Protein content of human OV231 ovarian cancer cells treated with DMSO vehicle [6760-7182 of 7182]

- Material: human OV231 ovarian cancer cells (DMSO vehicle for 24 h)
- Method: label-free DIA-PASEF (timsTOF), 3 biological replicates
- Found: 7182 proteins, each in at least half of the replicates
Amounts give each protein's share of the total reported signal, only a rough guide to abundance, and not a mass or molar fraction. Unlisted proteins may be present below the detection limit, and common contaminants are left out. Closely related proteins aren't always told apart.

Symbol	Protein name	Amount (ppm)
MZT2A	Mitotic-spindle organizing protein 2A	5.1
CRIPT	Cysteine-rich PDZ-binding protein	5.1
ZBTB8OS	Protein archease	5.1
NKAPD1	Uncharacterized protein NKAPD1	5.1
LIN54	Protein lin-54 homolog	5.1
SLC7A6OS	Probable RNA polymerase II nuclear localization protein SLC7A6OS	5.1
MAP4K5	Mitogen-activated protein kinase kinase kinase kinase 5	5.1
MEA1	Male-enhanced antigen 1	5.1
WNT5A	Protein Wnt-5a	5.1
LRP5	Low-density lipoprotein receptor-related protein 5	5.1
CLSPN	Claspin	5.1
RPS6KB2	Ribosomal protein S6 kinase beta-2	5.1
ZNF8	Zinc finger protein 8	5
SP1	Transcription factor Sp1	5
THAP4	Peroxynitrite isomerase THAP4	5
NPDC1	Neural proliferation differentiation and control protein 1	5
BCL9	B-cell CLL/lymphoma 9 protein	5
BTBD1	BTB/POZ domain-containing protein 1	5
COL1A1	Collagen alpha-1(I) chain	5
TMEM106C	Transmembrane protein 106C	5
WDR13	WD repeat-containing protein 13	5
CCNYL1	Cyclin-Y-like protein 1	5
DDX60L	Probable ATP-dependent RNA helicase DDX60-like	5
ATXN7	Ataxin-7	5
USP42	Ubiquitin carboxyl-terminal hydrolase 42	5
SAV1	Protein salvador homolog 1	5
APAF1	Apoptotic protease-activating factor 1	5
ZFAND5	AN1-type zinc finger protein 5	5
TBC1D22A	TBC1 domain family member 22A	5
TRAF7	E3 ubiquitin-protein ligase TRAF7	5
RASSF7	Ras association domain-containing protein 7	4.9
GRAMD2B	GRAM domain-containing protein 2B	4.9
TM7SF3	Transmembrane 7 superfamily member 3	4.9
PAN3	PAN2-PAN3 deadenylation complex subunit PAN3	4.9
SLC43A2	Large neutral amino acids transporter small subunit 4	4.9
DXO	Decapping and exoribonuclease protein	4.9
VPS8	Vacuolar protein sorting-associated protein 8 homolog	4.9
PRKD3	Serine/threonine-protein kinase D3	4.9
R3HDM1	R3H domain-containing protein 1	4.9
PLEKHA6	Pleckstrin homology domain-containing family A member 6	4.8
UPRT	Uracil phosphoribosyltransferase homolog	4.8
ZNF316	Zinc finger protein 316	4.8
LRRC8B	Volume-regulated anion channel subunit LRRC8B	4.8
SMTN	Smoothelin	4.8
LRRC42	Leucine-rich repeat-containing protein 42	4.8
RHPN2	Rhophilin-2	4.8
ARRB1	Beta-arrestin-1	4.8
NFATC2IP	NFATC2-interacting protein	4.8
PNISR	Arginine/serine-rich protein PNISR	4.8
CAPN15	Calpain-15	4.8
STAT2	Signal transducer and activator of transcription 2	4.8
GID4	Glucose-induced degradation protein 4 homolog	4.8
GEMIN2	Gem-associated protein 2	4.7
AP4B1	AP-4 complex subunit beta-1	4.7
RPAP2	Putative RNA polymerase II subunit B1 CTD phosphatase RPAP2	4.7
CREBBP	CREB-binding protein	4.7
SP110	Sp110 nuclear body protein	4.7
BAP1	Ubiquitin carboxyl-terminal hydrolase BAP1	4.7
RNF181	E3 ubiquitin-protein ligase RNF181	4.7
TTC33	Tetratricopeptide repeat protein 33	4.7
DENND6A	Protein DENND6A	4.7
GSTCD	Glutathione S-transferase C-terminal domain-containing protein	4.7
NCOA3	Nuclear receptor coactivator 3	4.7
TPST1	Protein-tyrosine sulfotransferase 1	4.7
KIAA0930	Uncharacterized protein KIAA0930	4.7
RTN1	Reticulon-1	4.7
SOX5	Transcription factor SOX-5	4.7
HSP90AA2P	Heat shock protein HSP 90-alpha A2	4.6
GGNBP2	Gametogenetin-binding protein 2	4.6
LRCH4	Leucine-rich repeat and calponin homology domain-containing protein 4	4.6
XPA	DNA repair protein complementing XP-A cells	4.6
GNB1L	Guanine nucleotide-binding protein subunit beta-like protein 1	4.6
KIF18A	Kinesin-like protein KIF18A	4.6
MSRB2	Methionine-R-sulfoxide reductase B2, mitochondrial	4.6
SNF8	Vacuolar-sorting protein SNF8	4.6
CTU2	Cytoplasmic tRNA 2-thiolation protein 2	4.6
EDRF1	Erythroid differentiation-related factor 1	4.6
CCDC102A	Coiled-coil domain-containing protein 102A	4.6
ZFP36L1	mRNA decay activator protein ZFP36L1	4.6
PAQR4	Progestin and adipoQ receptor family member 4	4.6
SULT1A3/SULT1A4	Sulfotransferase 1A3	4.6
PRTFDC1	Phosphoribosyltransferase domain-containing protein 1	4.5
GEMIN7	Gem-associated protein 7	4.5
RBMS2	RNA-binding motif, single-stranded-interacting protein 2	4.5
PIP5K1C	Phosphatidylinositol 4-phosphate 5-kinase type-1 gamma	4.5
MED6	Mediator of RNA polymerase II transcription subunit 6	4.5
TAF5L	TAF5-like RNA polymerase II p300/CBP-associated factor-associated factor 65 kDa subunit 5L	4.5
KDM4A	Lysine-specific demethylase 4A	4.5
N4BP1	NEDD4-binding protein 1	4.5
TBC1D25	TBC1 domain family member 25	4.5
PPP6R2	Serine/threonine-protein phosphatase 6 regulatory subunit 2	4.5
SAT2	Thialysine N-epsilon-acetyltransferase	4.5
ATM	Serine-protein kinase ATM	4.5
PYROXD1	Pyridine nucleotide-disulfide oxidoreductase domain-containing protein 1	4.5
GTF3C6	General transcription factor 3C polypeptide 6	4.5
TTC5	Tetratricopeptide repeat protein 5	4.4
IQCJ-SCHIP1/SCHIP1	IQCJ-SCHIP1 readthrough transcript protein	4.4
ARHGEF12	Rho guanine nucleotide exchange factor 12	4.4
CEP41	Centrosomal protein of 41 kDa	4.4
ARHGAP12	Rho GTPase-activating protein 12	4.4
FCHO2	F-BAR domain only protein 2	4.4
C1GALT1	Glycoprotein-N-acetylgalactosamine 3-beta-galactosyltransferase 1	4.4
KIF13A	Kinesin-like protein KIF13A	4.4
NAA16	N-alpha-acetyltransferase 16, NatA auxiliary subunit	4.4
SCRN3	Secernin-3	4.4
PPDPF	Pancreatic progenitor cell differentiation and proliferation factor	4.4
AP4E1	AP-4 complex subunit epsilon-1	4.4
ELF2	ETS-related transcription factor Elf-2	4.4
CYFIP2	Cytoplasmic FMR1-interacting protein 2	4.4
GINS2	DNA replication complex GINS protein PSF2	4.4
BRF1	Transcription factor IIIB 90 kDa subunit	4.3
SREBF2	Sterol regulatory element-binding protein 2	4.3
IGFALS	Insulin-like growth factor-binding protein complex acid labile subunit	4.3
ARFRP1	ADP-ribosylation factor-related protein 1	4.3
MIB2	E3 ubiquitin-protein ligase MIB2	4.3
WDR62	WD repeat-containing protein 62	4.3
ARHGEF6	Rho guanine nucleotide exchange factor 6	4.3
DCAF16	DDB1- and CUL4-associated factor 16	4.3
FBLIM1	Filamin-binding LIM protein 1	4.3
CEP295	Centrosomal protein of 295 kDa	4.3
SAMD9L	Sterile alpha motif domain-containing protein 9-like	4.3
MAFF	Transcription factor MafF	4.3
SH3BGR	SH3 domain-binding glutamic acid-rich protein	4.3
PAPOLG	Poly(A) polymerase gamma	4.3
AVEN	Cell death regulator Aven	4.3
ARHGAP27	Rho GTPase-activating protein 27	4.3
BIN3	Bridging integrator 3	4.3
NAB1	NGFI-A-binding protein 1	4.2
GSDME	Gasdermin-E	4.2
ARHGAP4	Rho GTPase-activating protein 4	4.2
OXR1	Oxidation resistance protein 1	4.2
PLPP3	Phospholipid phosphatase 3	4.2
ARHGEF16	Rho guanine nucleotide exchange factor 16	4.2
VGLL4	Transcription cofactor vestigial-like protein 4	4.2
CTTNBP2NL	CTTNBP2 N-terminal-like protein	4.2
ENOSF1	Mitochondrial enolase superfamily member 1	4.2
BTBD2	BTB/POZ domain-containing protein 2	4.2
CHST11	Carbohydrate sulfotransferase 11	4.2
ZFTRAF1	Zinc finger TRAF-type-containing protein 1	4.2
CCDC77	Coiled-coil domain-containing protein 77	4.2
ZBED1	E3 SUMO-protein ligase ZBED1	4.2
DPH6	Diphthine--ammonia ligase	4.2
GPBP1	Vasculin	4.2
FGD4	FYVE, RhoGEF and PH domain-containing protein 4	4.2
PPP1R16A	Protein phosphatase 1 regulatory subunit 16A	4.2
HDAC6	Protein deacetylase HDAC6	4.2
UBE2E1	Ubiquitin-conjugating enzyme E2 E1	4.2
SPRYD3	SPRY domain-containing protein 3	4.1
TRAPPC9	Trafficking protein particle complex subunit 9	4.1
ARMCX4	Armadillo repeat-containing X-linked protein 4	4.1
ADGRG6	Adhesion G-protein coupled receptor G6	4.1
SULT1A1	Sulfotransferase 1A1	4.1
MRTFA	Myocardin-related transcription factor A	4.1
BLOC1S3	Biogenesis of lysosome-related organelles complex 1 subunit 3	4.1
MTNAP1	Mitochondrial nucleoid-associated protein 1	4.1
C7orf25	UPF0415 protein C7orf25	4.1
ZBED5	Zinc finger BED domain-containing protein 5	4.1
SERPINB8	Serpin B8	4.1
R3HDM4	R3H domain-containing protein 4	4.1
USP18	Ubl carboxyl-terminal hydrolase 18	4.1
NAXD	ATP-dependent (S)-NAD(P)H-hydrate dehydratase	4.1
USP40	Ubiquitin carboxyl-terminal hydrolase 40	4.1
SASS6	Spindle assembly abnormal protein 6 homolog	4.1
CENPX	Centromere protein X	4.1
UQCC4	Ubiquinol-cytochrome c reductase complex assembly factor 4	4.1
PRKAA2	5'-AMP-activated protein kinase catalytic subunit alpha-2	4.1
FOXP4	Forkhead box protein P4	4.1
DTWD1	tRNA-uridine aminocarboxypropyltransferase 1	4.1
BCHE	Cholinesterase	4
TUBGCP6	Gamma-tubulin complex component 6	4
PPP1R3D	Protein phosphatase 1 regulatory subunit 3D	4
ARR3	Arrestin-C	4
IFT74	Intraflagellar transport protein 74 homolog	4
ABL2	Tyrosine-protein kinase ABL2	4
CEP76	Centrosomal protein of 76 kDa	4
PAIP2	Polyadenylate-binding protein-interacting protein 2	4
ENG	Endoglin	4
RRN3	RNA polymerase I-specific transcription initiation factor RRN3	4
SLC23A2	Solute carrier family 23 member 2	4
CAMK1D	Calcium/calmodulin-dependent protein kinase type 1D	4
SAMD9	Sterile alpha motif domain-containing protein 9	3.9
IPO13	Importin-13	3.9
CNOT4	CCR4-NOT transcription complex subunit 4	3.9
OSBPL6	Oxysterol-binding protein-related protein 6	3.9
DDX19B	ATP-dependent RNA helicase DDX19B	3.9
PTGR2	Prostaglandin reductase 2	3.9
PLPP2	Phospholipid phosphatase 2	3.9
EFNA1	Ephrin-A1	3.9
SLC35D1	Nucleotide sugar transporter SLC35D1	3.8
NET1	Neuroepithelial cell-transforming gene 1 protein	3.8
DVL3	Segment polarity protein dishevelled homolog DVL-3	3.8
DCAF10	DDB1- and CUL4-associated factor 10	3.8
TRIM38	E3 ubiquitin-protein ligase TRIM38	3.8
AP1S2	AP-1 complex subunit sigma-2	3.8
TRAPPC10	Trafficking protein particle complex subunit 10	3.8
RTTN	Rotatin	3.8
IFRD1	Interferon-related developmental regulator 1	3.8
ROR2	Tyrosine-protein kinase transmembrane receptor ROR2	3.7
ODF2	Outer dense fiber protein 2	3.7
HEATR6	HEAT repeat-containing protein 6	3.7
NUDT6	Nucleoside diphosphate-linked moiety X motif 6	3.7
TNFRSF10D	Tumor necrosis factor receptor superfamily member 10D	3.7
GKAP1	G kinase-anchoring protein 1	3.7
CHTF8	Chromosome transmission fidelity protein 8 homolog	3.7
FRAS1	Extracellular matrix organizing protein FRAS1	3.7
TEDC1	Tubulin epsilon and delta complex protein 1	3.7
IFIT3	Interferon-induced protein with tetratricopeptide repeats 3	3.6
RECK	Reversion-inducing cysteine-rich protein with Kazal motifs	3.6
CAPG	Macrophage-capping protein	3.6
PFKFB3	6-phosphofructo-2-kinase/fructose-2,6-bisphosphatase 3	3.6
NFKBIA	NF-kappa-B inhibitor alpha	3.6
TRIM11	E3 ubiquitin-protein ligase TRIM11	3.6
MYO10	Unconventional myosin-X	3.6
MGST2	Microsomal glutathione S-transferase 2	3.6
TCEAL5/TCEAL3	Transcription elongation factor A protein-like 5	3.5
ZHX3	Zinc fingers and homeoboxes protein 3	3.5
ECM1	Extracellular matrix protein 1	3.5
IQSEC2	IQ motif and SEC7 domain-containing protein 2	3.5
SH3PXD2A	SH3 and PX domain-containing protein 2A	3.5
ARHGAP18	Rho GTPase-activating protein 18	3.5
FBXO44	F-box only protein 44	3.5
NCK2	Cytoplasmic protein NCK2	3.5
LYSMD2	LysM and putative peptidoglycan-binding domain-containing protein 2	3.5
TXNDC16	Thioredoxin domain-containing protein 16	3.5
DCAF12	DDB1- and CUL4-associated factor 12	3.5
EPHB2	Ephrin type-B receptor 2	3.5
CAMKMT	Calmodulin-lysine N-methyltransferase	3.4
ZBTB33	Transcriptional regulator Kaiso	3.4
PIP4K2B	Phosphatidylinositol 5-phosphate 4-kinase type-2 beta	3.4
CPEB3	Cytoplasmic polyadenylation element-binding protein 3	3.4
PXK	PX domain-containing protein kinase-like protein	3.3
VHL	von Hippel-Lindau disease tumor suppressor	3.3
RNF115	E3 ubiquitin-protein ligase RNF115	3.3
RAD54L2	Helicase ARIP4	3.3
PSRC1	Proline/serine-rich coiled-coil protein 1	3.3
GABPB1	GA-binding protein subunit beta-1	3.3
JUN	Transcription factor Jun	3.3
SNUPN	Snurportin-1	3.3
SFR1	Swi5-dependent recombination DNA repair protein 1 homolog	3.3
SERGEF	Secretion-regulating guanine nucleotide exchange factor	3.3
SHB	SH2 domain-containing adapter protein B	3.3
DNPH1	5-hydroxymethyl-dUMP N-hydrolase	3.3
CHD6	Chromodomain-helicase-DNA-binding protein 6	3.3
MND1	Meiotic nuclear division protein 1 homolog	3.2
C9orf72	Guanine nucleotide exchange factor C9orf72	3.2
PDE4DIP	Myomegalin	3.2
PROSER2	Proline and serine-rich protein 2	3.2
AP3S2	AP-3 complex subunit sigma-2	3.2
CPEB4	Cytoplasmic polyadenylation element-binding protein 4	3.2
SBF2	Myotubularin-related protein 13	3.2
AMMECR1L	AMMECR1-like protein	3.1
BIRC2	Baculoviral IAP repeat-containing protein 2	3.1
EAF1	ELL-associated factor 1	3.1
L3HYPDH	Trans-3-hydroxy-L-proline dehydratase	3.1
BTN3A3	Butyrophilin subfamily 3 member A3	3.1
NAV1	Neuron navigator 1	3.1
CDKN2A	Cyclin-dependent kinase inhibitor 2A	3.1
AGFG2	Arf-GAP domain and FG repeat-containing protein 2	3.1
MTMR10	Myotubularin-related protein 10	3.1
TRNAU1AP	tRNA selenocysteine 1-associated protein 1	3.1
TMCO6	Transmembrane and coiled-coil domain-containing protein 6	3.1
TGFBR2	TGF-beta receptor type-2	3.1
SARDH	Sarcosine dehydrogenase, mitochondrial	3.1
MAD2L1BP	MAD2L1-binding protein	3.1
LIN37	Protein lin-37 homolog	3.1
METTL2B	tRNA N(3)-cytidine methyltransferase METTL2B	3.1
PLEKHA3	Pleckstrin homology domain-containing family A member 3	3
CDCA3	Cell division cycle-associated protein 3	3
DONSON	Protein downstream neighbor of Son	3
ATG2A	Autophagy-related protein 2 homolog A	3
FBH1	F-box DNA helicase 1	3
TMEM183BP	Putative transmembrane protein 183BP	3
S100A1	Protein S100-A1	3
DPH2	2-(3-amino-3-carboxypropyl)histidine synthase subunit 2	3
SLC4A11	Solute carrier family 4 member 11	3
DOCK6	Dedicator of cytokinesis protein 6	2.9
ARHGEF40	Rho guanine nucleotide exchange factor 40	2.9
CRYBG3	Very large A-kinase anchor protein	2.9
PDCL	Phosducin-like protein	2.9
CPNE7	Copine-7	2.9
NANP	N-acylneuraminate-9-phosphatase	2.9
AGMAT	Guanidino acid hydrolase, mitochondrial	2.9
EIF4EBP2	Eukaryotic translation initiation factor 4E-binding protein 2	2.9
PSEN2	Presenilin-2	2.9
GTF2A2	Transcription initiation factor IIA subunit 2	2.9
DPYSL4	Dihydropyrimidinase-related protein 4	2.9
SPHK1	Sphingosine kinase 1	2.9
LRRC20	Leucine-rich repeat-containing protein 20	2.8
PIAS2	E3 SUMO-protein ligase PIAS2	2.8
AKTIP	AKT-interacting protein	2.8
ZNF117	Zinc finger protein 117	2.8
EVI5L	EVI5-like protein	2.8
MCM10	Protein MCM10 homolog	2.8
MT2A/MT1G/MT1X	Metallothionein-2	2.8
OSMR	Oncostatin-M-specific receptor subunit beta	2.8
TBC1D10A	TBC1 domain family member 10A	2.8
LDLRAP1	Low density lipoprotein receptor adapter protein 1	2.8
WDR24	GATOR2 complex protein WDR24	2.8
HSPA12A	Heat shock 70 kDa protein 12A	2.8
ITFG2	KICSTOR complex protein ITFG2	2.7
USP46	Ubiquitin carboxyl-terminal hydrolase 46	2.7
ZNHIT3	Zinc finger HIT domain-containing protein 3	2.7
MTMR3	Phosphatidylinositol-3,5-bisphosphate 3-phosphatase MTMR3	2.7
RAB3B	Ras-related protein Rab-3B	2.7
WDR35	WD repeat-containing protein 35	2.7
APPL2	DCC-interacting protein 13-beta	2.7
ARMC7	Armadillo repeat-containing protein 7	2.7
MKRN1	E3 ubiquitin-protein ligase makorin-1	2.7
KCTD15	BTB/POZ domain-containing protein KCTD15	2.7
LDHD	Probable D-lactate dehydrogenase, mitochondrial	2.7
AP3M2	AP-3 complex subunit mu-2	2.7
ASTE1	Single-strand DNA endonuclease ASTE1	2.7
RAD9A	Cell cycle checkpoint control protein RAD9A	2.7
DNASE1L1	Deoxyribonuclease-1-like 1	2.7
SIK3	Serine/threonine-protein kinase SIK3	2.7
IFT46	Intraflagellar transport protein 46 homolog	2.7
ZNF319	Zinc finger protein 319	2.7
DTX2	Probable E3 ubiquitin-protein ligase DTX2	2.7
PTOV1	Prostate tumor-overexpressed gene 1 protein	2.7
ARHGEF39	Rho guanine nucleotide exchange factor 39	2.7
SSNA1	Microtubule nucleation factor SSNA1	2.7
PIAS1	E3 SUMO-protein ligase PIAS1	2.6
WDR91	WD repeat-containing protein 91	2.6
WDR45	WD repeat domain phosphoinositide-interacting protein 4	2.6
HOXB4	Homeobox protein Hox-B4	2.6
LAGE3	EKC/KEOPS complex subunit LAGE3	2.6
TRAF6	TNF receptor-associated factor 6	2.6
ANK3	Ankyrin-3	2.6
CEP128	Centrosomal protein of 128 kDa	2.6
USP53	Ubiquitin carboxyl-terminal hydrolase 53	2.6
OAS2	2'-5'-oligoadenylate synthase 2	2.6
ADGRA3	Adhesion G protein-coupled receptor A3	2.6
PDLIM2	PDZ and LIM domain protein 2	2.6
IPPK	Inositol-pentakisphosphate 2-kinase	2.6
LARP6	La-related protein 6	2.6
PJA2	E3 ubiquitin-protein ligase Praja-2	2.5
FMOD	Fibromodulin	2.5
PPP2R3A	Serine/threonine-protein phosphatase 2A regulatory subunit B'' subunit alpha	2.5
DYNC2I1	Cytoplasmic dynein 2 intermediate chain 1	2.5
RAB11FIP2	Rab11 family-interacting protein 2	2.5
FIG4	Polyphosphoinositide phosphatase	2.5
TMEM230	Transmembrane protein 230	2.5
ERN1	Serine/threonine-protein kinase/endoribonuclease IRE1	2.5
GDPGP1	GDP-D-glucose phosphorylase 1	2.5
TSC22D2	TSC22 domain family protein 2	2.5
ATP7B	Copper-transporting ATPase 2	2.5
SMG9	Nonsense-mediated mRNA decay factor SMG9	2.5
TMEM208	Transmembrane protein 208	2.4
IGFBP4	Insulin-like growth factor-binding protein 4	2.4
CIC	Protein capicua homolog	2.4
IFIT2	Interferon-induced protein with tetratricopeptide repeats 2	2.3
EIF2AK1	Eukaryotic translation initiation factor 2-alpha kinase 1	2.3
GRB10	Growth factor receptor-bound protein 10	2.3
CCNC	Cyclin-C	2.3
SMAP	Small acidic protein	2.3
SMYD4	Protein-lysine N-methyltransferase SMYD4	2.2
UBE3B	Ubiquitin-protein ligase E3B	2.2
ZNF286A	Zinc finger protein 286A	2.2
CRELD1	Protein disulfide isomerase CRELD1	2.1
PIBF1	Progesterone-induced-blocking factor 1	2.1
GGA3	ADP-ribosylation factor-binding protein GGA3	2.1
NHS	Actin remodeling regulator NHS	2.1
SNX16	Sorting nexin-16	2.1
CCDC82	Coiled-coil domain-containing protein 82	2.1
GAS6	Growth arrest-specific protein 6	2.1
SEPTIN5	Septin-5	2.1
TBC1D20	TBC1 domain family member 20	2.1
SMG7	Nonsense-mediated mRNA decay factor SMG7	2.1
ZNF195	Zinc finger protein 195	2.1
VPS37B	Vacuolar protein sorting-associated protein 37B	2
CCDC18	Coiled-coil domain-containing protein 18	2
DAB2IP	Disabled homolog 2-interacting protein	2
MRFAP1	MORF4 family-associated protein 1	2
CD274	Programmed cell death 1 ligand 1	2
APPBP2	Amyloid protein-binding protein 2	2
ZNF331	Zinc finger protein 331	1.9
ALPL	Alkaline phosphatase, tissue-nonspecific isozyme	1.9
ZEB1	Zinc finger E-box-binding homeobox 1	1.9
KIF13B	Kinesin-like protein KIF13B	1.9
MLX	Max-like protein X	1.9
DOCK11	Dedicator of cytokinesis protein 11	1.9
TLK1	Serine/threonine-protein kinase tousled-like 1	1.8
TGFBR3	Transforming growth factor beta receptor type 3	1.8
BECN1	Beclin-1	1.8
ZDHHC7	Palmitoyltransferase ZDHHC7	1.8
ALKBH4	Alpha-ketoglutarate-dependent dioxygenase alkB homolog 4	1.7
TPGS1	Tubulin polyglutamylase complex subunit 1	1.7
ETV3	ETS translocation variant 3	1.7
PIK3CB	Phosphatidylinositol 4,5-bisphosphate 3-kinase catalytic subunit beta isoform	1.7
RAPH1	Ras-associated and pleckstrin homology domains-containing protein 1	1.7
POGK	Pogo transposable element with KRAB domain	1.7
TERF1	Telomeric repeat-binding factor 1	1.7
OAS1	2'-5'-oligoadenylate synthase 1	1.7
SYNPO	Synaptopodin	1.6
TTPAL	Alpha-tocopherol transfer protein-like	1.6
NSUN6	tRNA (cytosine(72)-C(5))-methyltransferase NSUN6	1.6
SNAP91	Clathrin coat assembly protein AP180	1.6
DIS3L	DIS3-like exonuclease 1	1.6
FBXO45	F-box/SPRY domain-containing protein 1	1.5
PDE3A	cGMP-inhibited 3',5'-cyclic phosphodiesterase 3A	1.5
SECISBP2L	Selenocysteine insertion sequence-binding protein 2-like	1.5
SIKE1	Suppressor of IKBKE 1	1.5
ZZZ3	ZZ-type zinc finger-containing protein 3	1.5
PPP2R3B	Serine/threonine-protein phosphatase 2A regulatory subunit B'' subunit beta	1.5
ADAMTS1	A disintegrin and metalloproteinase with thrombospondin motifs 1	1.5
FAM98C	Protein FAM98C	1.5
SS18L1	Calcium-responsive transactivator	1.4
SNCB	Beta-synuclein	1.4
RUSC2	AP-4 complex accessory subunit RUSC2	1.4
FGGY	FGGY carbohydrate kinase domain-containing protein	1.3
ZER1	Protein zer-1 homolog	1.2
LRRC14	Leucine-rich repeat-containing protein 14	1.1
YAF2	YY1-associated factor 2	1.1
DOP1B	Protein DOP1B	1.1
PLXDC2	Plexin domain-containing protein 2	1.1
TNFAIP1	BTB/POZ domain-containing adapter for CUL3-mediated RhoA degradation protein 2	1
GMIP	GEM-interacting protein	0.99
AGA	N(4)-(beta-N-acetylglucosaminyl)-L-asparaginase	0.97
SHROOM3	Protein Shroom3	0.94
DIP2A	Disco-interacting protein 2 homolog A	0.92
GPRC5C	G-protein coupled receptor family C group 5 member C	0.87
TRAPPC2L	Trafficking protein particle complex subunit 2-like protein	0.65
COBLL1	Cordon-bleu protein-like 1	0.64